Proteome of untreated human MCF10A breast epithelial cells (1 to 510 of 2550)

MCF10A is a spontaneously immortalised, non-tumorigenic human mammary epithelial cell line that is widely used as a 'healthy' counterpart to breast cancer lines. These untreated cells were lysed whole in guanidine and digested with trypsin for label-free proteomics. They serve as controls in a study of dinuclear manganese superoxide dismutase mimetics, which can also break down hydrogen peroxide like catalase, tested alone and with platinum(II) anticancer complexes.

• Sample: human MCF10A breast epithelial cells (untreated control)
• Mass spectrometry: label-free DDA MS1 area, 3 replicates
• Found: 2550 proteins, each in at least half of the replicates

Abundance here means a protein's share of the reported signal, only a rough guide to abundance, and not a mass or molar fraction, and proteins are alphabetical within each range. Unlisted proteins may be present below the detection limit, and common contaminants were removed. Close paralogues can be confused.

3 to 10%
• H4C1 – Histone H4

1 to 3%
• ANXA2 – Annexin A2
• ENO1 – Alpha-enolase
• GAPDH – Glyceraldehyde-3-phosphate dehydrogenase
• HSPB1 – Heat shock protein beta-1
• LGALS1 – Galectin-1
• PPIA – Peptidyl-prolyl cis-trans isomerase A
• VIM – Vimentin

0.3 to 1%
• AHNAK – Neuroblast differentiation-associated protein AHNAK
• ALDOA – Fructose-bisphosphate aldolase A
• ANXA1 – Annexin A1
• ANXA5 – Annexin A5
• ATP5F1A – ATP synthase F(1) complex subunit alpha, mitochondrial
• ATP5F1B – ATP synthase F(1) complex subunit beta, mitochondrial
• CFL1 – Cofilin-1
• GLUD1 – Glutamate dehydrogenase 1, mitochondrial
• GSTP1 – Glutathione S-transferase P
• HMGB1 – High mobility group protein B1
• HNRNPA1 – Heterogeneous nuclear ribonucleoprotein A1
• HNRNPA2B1 – Heterogeneous nuclear ribonucleoproteins A2/B1
• HSPA5 – Endoplasmic reticulum chaperone BiP
• HSPA8 – Heat shock cognate 71 kDa protein
• HSPD1 – 60 kDa heat shock protein, mitochondrial
• HSPE1 – 10 kDa heat shock protein, mitochondrial
• KRT7 – Keratin, type II cytoskeletal 7
• LDHA – L-lactate dehydrogenase A chain
• LMNA – Prelamin-A/C
• MDH2 – Malate dehydrogenase, mitochondrial
• PFN1 – Profilin-1
• PGK1 – Phosphoglycerate kinase 1
• PKM – Pyruvate kinase PKM
• PRDX1 – Peroxiredoxin-1
• S100A10 – Protein S100-A10
• S100A6 – Protein S100-A6
• SOD2 – Superoxide dismutase [Mn], mitochondrial
• TAGLN2 – Transgelin-2
• TKT – Transketolase
• TMSB10 – Thymosin beta-10
• TPI1 – Triosephosphate isomerase
• TUBB – Tubulin beta chain
• VDAC1 – Non-selective voltage-gated ion channel VDAC1
• YWHAZ – 14-3-3 protein zeta/delta

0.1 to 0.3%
• ACTB – Actin, cytoplasmic 1
• ACTN4 – Alpha-actinin-4
• ANPEP – Aminopeptidase N
• AP2A1 – AP-2 complex subunit alpha-1
• ARHGDIA – Rho GDP-dissociation inhibitor 1
• ATP5PO – ATP synthase peripheral stalk subunit OSCP, mitochondrial
• BASP1 – Brain acid soluble protein 1
• C1QBP – Complement component 1 Q subcomponent-binding protein, mitochondrial
• CALR – Calreticulin
• CANX – Calnexin
• CAVIN1 – Caveolae-associated protein 1
• CCT4 – T-complex protein 1 subunit delta
• CCT5 – T-complex protein 1 subunit epsilon
• CD59 – CD59 glycoprotein
• CLIC1 – Chloride intracellular channel protein 1
• CSRP1 – Cysteine and glycine-rich protein 1
• CTNNA1 – Catenin alpha-1
• CTSB – Cathepsin B
• CTSD – Cathepsin D
• CYC1 – Cytochrome c1, heme protein, mitochondrial
• DPYSL2 – Dihydropyrimidinase-related protein 2
• DSTN – Destrin
• EEF1A1 – Elongation factor 1-alpha 1
• EEF1A2 – Elongation factor 1-alpha 2
• EEF1D – Elongation factor 1-delta
• EEF1G – Elongation factor 1-gamma
• EEF2 – Elongation factor 2
• EIF5A – Eukaryotic translation initiation factor 5A-1
• ENO2 – Gamma-enolase
• ERH – Enhancer of rudimentary homolog
• EXOC4 – Exocyst complex component 4
• FH – Fumarate hydratase, mitochondrial
• FLNA – Filamin-A
• FLNB – Filamin-B
• FLOT1 – Flotillin-1
• GANAB – Neutral alpha-glucosidase AB
• GPI – Glucose-6-phosphate isomerase
• H1-5 – Histone H1.5
• H2AC6 – Histone H2A type 1-C
• H2AZ2 – Histone H2A.V
• H2BC14 – Histone H2B type 1-M
• HADHA – Trifunctional enzyme subunit alpha, mitochondrial
• HINT1 – Adenosine 5'-monophosphoramidase HINT1
• HMGA1 – High mobility group protein HMG-I/HMG-Y
• HMGN2 – Non-histone chromosomal protein HMG-17
• HNRNPC – Heterogeneous nuclear ribonucleoproteins C1/C2
• HNRNPD – Heterogeneous nuclear ribonucleoprotein D0
• HNRNPH1 – Heterogeneous nuclear ribonucleoprotein H
• HNRNPK – Heterogeneous nuclear ribonucleoprotein K
• HNRNPM – Heterogeneous nuclear ribonucleoprotein M
• HNRNPU – Heterogeneous nuclear ribonucleoprotein U
• HSP90AA1 – Heat shock protein HSP 90-alpha
• HSP90AB1 – Heat shock protein HSP 90-beta
• HSP90B1 – Endoplasmin
• HSPA1A – Heat shock 70 kDa protein 1A
• HSPA9 – Stress-70 protein, mitochondrial
• KRT8 – Keratin, type II cytoskeletal 8
• LAMB3 – Laminin subunit beta-3
• LCP1 – Plastin-2
• LDHB – L-lactate dehydrogenase B chain
• MACROH2A1 – Core histone macro-H2A.1
• MDH1 – Malate dehydrogenase, cytoplasmic
• MYH9 – Myosin-9
• MYL12B – Myosin regulatory light chain 12B
• MYL6 – Myosin light polypeptide 6
• NACA – Nascent polypeptide-associated complex subunit alpha, muscle-specific form
• NCL – Nucleolin
• NPM1 – Nucleophosmin
• P4HB – Protein disulfide-isomerase
• PARK7 – Parkinson disease protein 7
• PDIA3 – Protein disulfide-isomerase A3
• PDIA6 – Protein disulfide-isomerase A6
• PEBP1 – Phosphatidylethanolamine-binding protein 1
• PGAM1 – Phosphoglycerate mutase 1
• PHB1 – Prohibitin 1
• PLEC – Plectin
• PLIN3 – Perilipin-3
• PPIB – Peptidyl-prolyl cis-trans isomerase B
• PPIE – Peptidyl-prolyl cis-trans isomerase E
• PPP2R1A – Serine/threonine-protein phosphatase 2A 65 kDa regulatory subunit A alpha isoform
• PRDX2 – Peroxiredoxin-2
• PRDX5 – Peroxiredoxin-5, mitochondrial
• PRDX6 – Peroxiredoxin-6
• PTGES3 – Prostaglandin E synthase 3
• PTMA – Prothymosin alpha
• PYGB – Glycogen phosphorylase, brain form
• RAN – GTP-binding nuclear protein Ran
• RPL10A – Large ribosomal subunit protein uL1
• RPL11 – Large ribosomal subunit protein uL5
• RPL12 – Large ribosomal subunit protein uL11
• RPL13 – Large ribosomal subunit protein eL13
• RPL14 – Large ribosomal subunit protein eL14
• RPL15 – Large ribosomal subunit protein eL15
• RPL17 – Large ribosomal subunit protein uL22
• RPL18 – Large ribosomal subunit protein eL18
• RPL21 – Large ribosomal subunit protein eL21
• RPL22 – Large ribosomal subunit protein eL22
• RPL23 – Large ribosomal subunit protein uL14
• RPL23A – Large ribosomal subunit protein uL23
• RPL27 – Large ribosomal subunit protein eL27
• RPL27A – Large ribosomal subunit protein uL15
• RPL3 – Large ribosomal subunit protein uL3
• RPL30 – Large ribosomal subunit protein eL30
• RPL37A – Large ribosomal subunit protein eL43
• RPL38 – Large ribosomal subunit protein eL38
• RPL4 – Large ribosomal subunit protein uL4
• RPL6 – Large ribosomal subunit protein eL6
• RPL7 – Large ribosomal subunit protein uL30
• RPL7A – Large ribosomal subunit protein eL8
• RPL8 – Large ribosomal subunit protein uL2
• RPLP0 – Large ribosomal subunit protein uL10
• RPLP1 – Large ribosomal subunit protein P1
• RPLP2 – Large ribosomal subunit protein P2
• RPS11 – Small ribosomal subunit protein uS17
• RPS12 – Small ribosomal subunit protein eS12
• RPS13 – Small ribosomal subunit protein uS15
• RPS14 – Small ribosomal subunit protein uS11
• RPS15A – Small ribosomal subunit protein uS8
• RPS16 – Small ribosomal subunit protein uS9
• RPS17 – Small ribosomal subunit protein eS17
• RPS19 – Small ribosomal subunit protein eS19
• RPS2 – Small ribosomal subunit protein uS5
• RPS20 – Small ribosomal subunit protein uS10
• RPS23 – Small ribosomal subunit protein uS12
• RPS25 – Small ribosomal subunit protein eS25
• RPS27A – Ubiquitin-ribosomal protein eS31 fusion protein
• RPS3 – Small ribosomal subunit protein uS3
• RPS3A – Small ribosomal subunit protein eS1
• RPS4X – Small ribosomal subunit protein eS4, X isoform
• RPS6 – Small ribosomal subunit protein eS6
• RPS7 – Small ribosomal subunit protein eS7
• RPS8 – Small ribosomal subunit protein eS8
• RPSA – Small ribosomal subunit protein uS2
• S100A11 – Protein S100-A11
• SERPINB5 – Serpin B5
• SET – Protein SET
• SFN – 14-3-3 protein sigma
• SFPQ – Splicing factor, proline- and glutamine-rich
• SLC25A5 – ADP/ATP translocase 2
• SLC3A2 – Amino acid transporter heavy chain SLC3A2
• SOD1 – Superoxide dismutase [Cu-Zn]
• SQSTM1 – Sequestosome-1
• SSBP1 – Single-stranded DNA-binding protein, mitochondrial
• STMN1 – Stathmin
• TLN1 – Talin-1
• TMSB4X – Thymosin beta-4
• TNPO2 – Transportin-2
• TUBB4B – Tubulin beta-4B chain
• TXN – Thioredoxin
• UBA1 – Ubiquitin-like modifier-activating enzyme 1
• UGP2 – UTP--glucose-1-phosphate uridylyltransferase
• UQCRC1 – Cytochrome b-c1 complex subunit 1, mitochondrial
• UQCRC2 – Cytochrome b-c1 complex subunit 2, mitochondrial
• VCL – Vinculin
• VCP – Transitional endoplasmic reticulum ATPase
• VDAC2 – Non-selective voltage-gated ion channel VDAC2
• XRCC6 – X-ray repair cross-complementing protein 6
• YWHAE – 14-3-3 protein epsilon
• ZFR – Zinc finger RNA-binding protein

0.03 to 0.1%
• ACAA2 – 3-ketoacyl-CoA thiolase, mitochondrial
• ACADM – Medium-chain specific acyl-CoA dehydrogenase, mitochondrial
• ACADVL – Very long-chain specific acyl-CoA dehydrogenase, mitochondrial
• ACAT1 – Acetyl-CoA acetyltransferase, mitochondrial
• ACLY – ATP-citrate synthase
• ACO2 – Aconitate hydratase, mitochondrial
• ACOT7 – Cytosolic acyl coenzyme A thioester hydrolase
• ACSL1 – Long-chain-fatty-acid--CoA ligase 1
• ACTG1 – Actin, cytoplasmic 2
• ACTN1 – Alpha-actinin-1
• ACTR3 – Actin-related protein 3
• ACY1 – Aminoacylase-1
• ADH5 – Alcohol dehydrogenase class-3
• ADIRF – Adipogenesis regulatory factor
• ADK – Adenosine kinase
• AHCY – Adenosylhomocysteinase
• AK2 – Adenylate kinase 2, mitochondrial
• AKR1B1 – Aldo-keto reductase family 1 member B1
• ALDH7A1 – Alpha-aminoadipic semialdehyde dehydrogenase
• ALDOC – Fructose-bisphosphate aldolase C
• ALYREF – THO complex subunit 4
• ANP32A – Acidic leucine-rich nuclear phosphoprotein 32 family member A
• ANXA11 – Annexin A11
• ANXA3 – Annexin A3
• APRT – Adenine phosphoribosyltransferase
• ARPC1B – Actin-related protein 2/3 complex subunit 1B
• ARPC2 – Actin-related protein 2/3 complex subunit 2
• ARPC4 – Actin-related protein 2/3 complex subunit 4
• ATIC – Bifunctional purine biosynthesis protein ATIC
• ATP1A1 – Sodium/potassium-transporting ATPase subunit alpha-1
• ATP1B3 – Sodium/potassium-transporting ATPase subunit beta-3
• ATP5F1C – ATP synthase F(1) complex subunit gamma, mitochondrial
• ATP5F1D – ATP synthase F(1) complex subunit delta, mitochondrial
• ATP5ME – ATP synthase F(0) complex subunit e, mitochondrial
• ATP5MG – ATP synthase F(0) complex subunit g, mitochondrial
• ATP5PB – ATP synthase peripheral stalk subunit b, mitochondrial
• ATP5PD – ATP synthase peripheral stalk subunit d, mitochondrial
• BCAP31 – B-cell receptor-associated protein 31
• BSG – Basigin
• BTF3 – Transcription factor BTF3
• CACYBP – Calcyclin-binding protein
• CALD1 – Caldesmon
• CALM1 – Calmodulin-1
• CALU – Calumenin
• CAP1 – Adenylyl cyclase-associated protein 1
• CAPG – Macrophage-capping protein
• CAPN1 – Calpain-1 catalytic subunit
• CAPN2 – Calpain-2 catalytic subunit
• CAPNS1 – Calpain small subunit 1
• CAPZA1 – F-actin-capping protein subunit alpha-1
• CAPZB – F-actin-capping protein subunit beta
• CAV1 – Caveolin-1
• CAVIN2 – Caveolae-associated protein 2
• CBR1 – Carbonyl reductase [NADPH] 1
• CBX3 – Chromobox protein homolog 3
• CCT2 – T-complex protein 1 subunit beta
• CCT3 – T-complex protein 1 subunit gamma
• CCT6A – T-complex protein 1 subunit zeta
• CCT8 – T-complex protein 1 subunit theta
• CD9 – CD9 antigen
• CDC42 – Cell division control protein 42 homolog
• CKAP4 – Cytoskeleton-associated protein 4
• CKMT1A – Creatine kinase U-type, mitochondrial
• CLIC4 – Chloride intracellular channel protein 4
• CLTC – Clathrin heavy chain 1
• CNDP2 – Cytosolic non-specific dipeptidase
• CNN2 – Calponin-2
• COL1A1 – Collagen alpha-1(I) chain
• COL1A2 – Collagen alpha-2(I) chain
• COTL1 – Coactosin-like protein
• COX4I1 – Cytochrome c oxidase subunit 4 isoform 1, mitochondrial
• COX5A – Cytochrome c oxidase subunit 5A, mitochondrial
• COX5B – Cytochrome c oxidase subunit 5B, mitochondrial
• COX6B1 – Cytochrome c oxidase subunit 6B1
• CS – Citrate synthase, mitochondrial
• CSTB – Cystatin-B
• CUTA – Protein CutA
• DBI – Acyl-CoA-binding protein
• DDOST – Dolichyl-diphosphooligosaccharide--protein glycosyltransferase 48 kDa subunit
• DDT – D-dopachrome decarboxylase
• DDX17 – Probable ATP-dependent RNA helicase DDX17
• DECR1 – 2,4-dienoyl-CoA reductase [(3E)-enoyl-CoA-producing], mitochondrial
• DEK – Protein DEK
• DHCR7 – 7-dehydrocholesterol reductase
• DHX9 – ATP-dependent RNA helicase A
• DLD – Dihydrolipoyl dehydrogenase, mitochondrial
• DLST – Dihydrolipoyllysine-residue succinyltransferase component of 2-oxoglutarate dehydrogenase complex, mitochondrial
• DSP – Desmoplakin
• ECH1 – Delta(3,5)-Delta(2,4)-dienoyl-CoA isomerase, mitochondrial
• ECHS1 – Enoyl-CoA hydratase, mitochondrial
• EEF1B2 – Elongation factor 1-beta
• EIF1AX – Eukaryotic translation initiation factor 1A, X-chromosomal
• EIF2S1 – Eukaryotic translation initiation factor 2 subunit 1
• EIF4A1 – Eukaryotic initiation factor 4A-I
• EIF4H – Eukaryotic translation initiation factor 4H
• EIF6 – Eukaryotic translation initiation factor 6
• EPRS1 – Bifunctional glutamate/proline--tRNA ligase
• ESD – S-formylglutathione hydrolase
• ETFA – Electron transfer flavoprotein subunit alpha, mitochondrial
• ETFB – Electron transfer flavoprotein subunit beta
• EWSR1 – RNA-binding protein EWS
• EZR – Ezrin
• FABP5 – Fatty acid-binding protein 5
• FAM120A – Constitutive coactivator of PPAR-gamma-like protein 1
• FASN – Fatty acid synthase
• FBL – rRNA 2'-O-methyltransferase fibrillarin
• FDPS – Farnesyl pyrophosphate synthase
• FKBP10 – Peptidyl-prolyl cis-trans isomerase FKBP10
• FKBP1A – Peptidyl-prolyl cis-trans isomerase FKBP1A
• FKBP3 – Peptidyl-prolyl cis-trans isomerase FKBP3
• FKBP5 – Peptidyl-prolyl cis-trans isomerase FKBP5
• FLNC – Filamin-C
• FSCN1 – Fascin
• FUS – RNA-binding protein FUS
• G3BP1 – Ras GTPase-activating protein-binding protein 1
• G3BP2 – Ras GTPase-activating protein-binding protein 2
• G6PD – Glucose-6-phosphate 1-dehydrogenase
• GDI2 – Rab GDP dissociation inhibitor beta
• GLUL – Glutamine synthetase
• GNB1 – Guanine nucleotide-binding protein G(I)/G(S)/G(T) subunit beta-1
• GNG12 – Guanine nucleotide-binding protein G(I)/G(S)/G(O) subunit gamma-12
• GOT2 – Aspartate aminotransferase, mitochondrial
• GPD2 – Glycerol-3-phosphate dehydrogenase, mitochondrial
• GPX1 – Glutathione peroxidase 1
• GRPEL1 – GrpE protein homolog 1, mitochondrial
• GSN – Gelsolin
• GSR – Glutathione reductase, mitochondrial
• GSTO1 – Glutathione S-transferase omega-1
• H1-2 – Histone H1.2
• H1-4 – Histone H1.4
• H3-7 – Histone H3-7
• HADHB – Trifunctional enzyme subunit beta, mitochondrial
• HARS1 – Histidine--tRNA ligase, cytoplasmic
• HDGF – Hepatoma-derived growth factor
• HEATR1 – HEAT repeat-containing protein 1
• HK1 – Hexokinase-1
• HMGB2 – High mobility group protein B2
• HNRNPA3 – Heterogeneous nuclear ribonucleoprotein A3
• HNRNPAB – Heterogeneous nuclear ribonucleoprotein A/B
• HNRNPDL – Heterogeneous nuclear ribonucleoprotein D-like
• HNRNPF – Heterogeneous nuclear ribonucleoprotein F
• HNRNPL – Heterogeneous nuclear ribonucleoprotein L
• HNRNPR – Heterogeneous nuclear ribonucleoprotein R
• HSPA4 – Heat shock 70 kDa protein 4
• IARS2 – Isoleucine--tRNA ligase, mitochondrial
• IDH1 – Isocitrate dehydrogenase [NADP] cytoplasmic
• ILF2 – Interleukin enhancer-binding factor 2
• ILF3 – Interleukin enhancer-binding factor 3
• IMPDH2 – Inosine-5'-monophosphate dehydrogenase 2
• IQGAP1 – Ras GTPase-activating-like protein IQGAP1
• ITGB1 – Integrin beta-1
• JPT1 – Jupiter microtubule associated homolog 1
• JUP – Junction plakoglobin
• KHSRP – Far upstream element-binding protein 2
• KPNB1 – Importin subunit beta-1
• KRT18 – Keratin, type I cytoskeletal 18
• KYNU – Kynureninase
• LASP1 – LIM and SH3 domain protein 1
• LGALS3 – Galectin-3
• LMNB1 – Lamin-B1
• LMNB2 – Lamin-B2
• LRRC59 – Leucine-rich repeat-containing protein 59
• MAOA – Amine oxidase [flavin-containing] A
• MAP4 – Microtubule-associated protein 4
• MAT2A – S-adenosylmethionine synthase isoform type-2
• MATR3 – Matrin-3
• MCM5 – DNA replication licensing factor MCM5
• MGST1 – Microsomal glutathione S-transferase 1
• MSN – Moesin
• MTPN – Myotrophin
• NAMPT – Nicotinamide phosphoribosyltransferase
• NFS1 – Cysteine desulfurase
• NIBAN2 – Protein Niban 2
• NME1 – Nucleoside diphosphate kinase A
• NME2 – Nucleoside diphosphate kinase B
• NONO – Non-POU domain-containing octamer-binding protein
• NPC2 – NPC intracellular cholesterol transporter 2
• NQO1 – NAD(P)H dehydrogenase [quinone] 1
• NUCKS1 – Nuclear ubiquitous casein and cyclin-dependent kinase substrate 1
• NUP210 – Nuclear pore membrane glycoprotein 210
• NUTF2 – Nuclear transport factor 2
• OAT – Ornithine aminotransferase, mitochondrial
• PA2G4 – Proliferation-associated protein 2G4
• PAICS – Bifunctional phosphoribosylaminoimidazole carboxylase/phosphoribosylaminoimidazole succinocarboxamide synthetase
• PARP1 – Poly [ADP-ribose] polymerase 1
• PCBP1 – Poly(rC)-binding protein 1
• PCBP2 – Poly(rC)-binding protein 2
• PDHB – Pyruvate dehydrogenase E1 component subunit beta, mitochondrial
• PDIA4 – Protein disulfide-isomerase A4
• PDLIM1 – PDZ and LIM domain protein 1
• PFKP – ATP-dependent 6-phosphofructokinase, platelet type
• PGD – 6-phosphogluconate dehydrogenase, decarboxylating
• PHB2 – Prohibitin-2
• PHPT1 – 14 kDa phosphohistidine phosphatase
• PLOD2 – Procollagen-lysine,2-oxoglutarate 5-dioxygenase 2
• PLS3 – Plastin-3
• PON2 – Serum paraoxonase/arylesterase 2
• POTEJ – POTE ankyrin domain family member J
• PPA1 – Inorganic pyrophosphatase
• PPA2 – Inorganic pyrophosphatase 2, mitochondrial
• PPL – Periplakin
• PPP1CA – Serine/threonine-protein phosphatase PP1-alpha catalytic subunit
• PRDX3 – Thioredoxin-dependent peroxide reductase, mitochondrial
• PRKCSH – Glucosidase 2 subunit beta
• PRKDC – DNA-dependent protein kinase catalytic subunit
• PRPF19 – Pre-mRNA-processing factor 19
• PRPS1 – Ribose-phosphate pyrophosphokinase 1
• PSAP – Prosaposin
• PSMA1 – Proteasome subunit alpha type-1
• PSMA5 – Proteasome subunit alpha type-5
• PSMA6 – Proteasome subunit alpha type-6
• PSMD4 – 26S proteasome non-ATPase regulatory subunit 4
• PSME1 – Proteasome activator complex subunit 1
• PTBP1 – Polypyrimidine tract-binding protein 1
• RAB11B – Ras-related protein Rab-11B
• RAB22A – Ras-related protein Rab-22A
• RAB6A – Ras-related protein Rab-6A
• RAB7A – Ras-related protein Rab-7a
• RABAC1 – Prenylated Rab acceptor protein 1
• RACK1 – Small ribosomal subunit protein RACK1
• RAD50 – DNA repair protein RAD50
• RANBP1 – Ran-specific GTPase-activating protein
• RBBP4 – Histone-binding protein RBBP4
• RCN1 – Reticulocalbin-1
• RDX – Radixin
• RNH1 – Ribonuclease inhibitor
• RNPEP – Aminopeptidase B
• RPL10 – Large ribosomal subunit protein uL16
• RPL13A – Large ribosomal subunit protein uL13
• RPL18A – Large ribosomal subunit protein eL20
• RPL19 – Large ribosomal subunit protein eL19
• RPL24 – Large ribosomal subunit protein eL24
• RPL29 – Large ribosomal subunit protein eL29
• RPL31 – Large ribosomal subunit protein eL31
• RPL32 – Large ribosomal subunit protein eL32
• RPL34 – Large ribosomal subunit protein eL34
• RPL35 – Large ribosomal subunit protein uL29
• RPL35A – Large ribosomal subunit protein eL33
• RPL36 – Large ribosomal subunit protein eL36
• RPL36A – Large ribosomal subunit protein eL42
• RPL5 – Large ribosomal subunit protein uL18
• RPL9 – Large ribosomal subunit protein uL6
• RPN1 – Dolichyl-diphosphooligosaccharide--protein glycosyltransferase subunit 1
• RPS10 – Small ribosomal subunit protein eS10
• RPS15 – Small ribosomal subunit protein uS19
• RPS18 – Small ribosomal subunit protein uS13
• RPS21 – Small ribosomal subunit protein eS21
• RPS26 – Small ribosomal subunit protein eS26
• RPS29 – Small ribosomal subunit protein uS14
• RPS5 – Small ribosomal subunit protein uS7
• RPS9 – Small ribosomal subunit protein uS4
• RTN4 – Reticulon-4
• S100A13 – Protein S100-A13
• S100A14 – Protein S100-A14
• S100A16 – Protein S100-A16
• S100A2 – Protein S100-A2
• SCD – Stearoyl-CoA desaturase
• SDHA – Succinate dehydrogenase [ubiquinone] flavoprotein subunit, mitochondrial
• SEPTIN2 – Septin-2
• SERBP1 – SERPINE1 mRNA-binding protein 1
• SERPINH1 – Serpin H1
• SFXN1 – Sideroflexin-1
• SGTA – Small glutamine-rich tetratricopeptide repeat-containing protein alpha
• SH3BGRL – Adapter SH3BGRL
• SLC25A3 – Solute carrier family 25 member 3
• SLC25A6 – ADP/ATP translocase 3
• SND1 – Staphylococcal nuclease domain-containing protein 1
• SNRNP200 – U5 small nuclear ribonucleoprotein 200 kDa helicase
• SNRPD2 – Small nuclear ribonucleoprotein Sm D2
• SNRPD3 – Small nuclear ribonucleoprotein Sm D3
• SNU13 – NHP2-like protein 1
• SPTAN1 – Spectrin alpha chain, non-erythrocytic 1
• SQOR – Sulfide:quinone oxidoreductase, mitochondrial
• SRP14 – Signal recognition particle 14 kDa protein
• SRSF1 – Serine/arginine-rich splicing factor 1
• SRSF2 – Serine/arginine-rich splicing factor 2
• SRSF3 – Serine/arginine-rich splicing factor 3
• SRSF7 – Serine/arginine-rich splicing factor 7
• ST13 – Hsc70-interacting protein
• STIP1 – Stress-induced-phosphoprotein 1
• STOM – Stomatin
• SUB1 – Activated RNA polymerase II transcriptional coactivator p15
• SUCLG1 – Succinate--CoA ligase [ADP/GDP-forming] subunit alpha, mitochondrial
• SYNCRIP – Heterogeneous nuclear ribonucleoprotein Q
• TALDO1 – Transaldolase
• TARS1 – Threonine--tRNA ligase 1, cytoplasmic
• TBCA – Tubulin-specific chaperone A
• TCP1 – T-complex protein 1 subunit alpha
• TMPO – Lamina-associated polypeptide 2, isoform alpha
• TPM3 – Tropomyosin alpha-3 chain
• TPM4 – Tropomyosin alpha-4 chain
• TRIM25 – E3 ubiquitin/ISG15 ligase TRIM25
• TRIM28 – Transcription intermediary factor 1-beta
• TRIM29 – Tripartite motif-containing protein 29
• TUFM – Elongation factor Tu, mitochondrial
• TXNDC17 – Thioredoxin domain-containing protein 17
• UQCRB – Cytochrome b-c1 complex subunit 7
• UQCRFS1 – Cytochrome b-c1 complex subunit Rieske, mitochondrial
• UQCRH – Cytochrome b-c1 complex subunit 6, mitochondrial
• VAPA – Vesicle-associated membrane protein-associated protein A
• VAT1 – Synaptic vesicle membrane protein VAT-1 homolog
• VDAC3 – Non-selective voltage-gated ion channel VDAC3
• WDR1 – WD repeat-containing protein 1
• XRCC5 – X-ray repair cross-complementing protein 5
• YBX1 – Y-box-binding protein 1
• YWHAB – 14-3-3 protein beta/alpha
• YWHAG – 14-3-3 protein gamma
• YWHAQ – 14-3-3 protein theta
• ZYX – Zyxin

Beside histone H4, the most abundant proteins are glycolytic enzymes (GAPDH, ENO1, PKM, ALDOA, LDHA) and annexin A2, with galectin-1, vimentin, S100A10 and keratin 7 also high. This mix of vimentin and annexins fits the basal-like, partly mesenchymal character of MCF10A cells.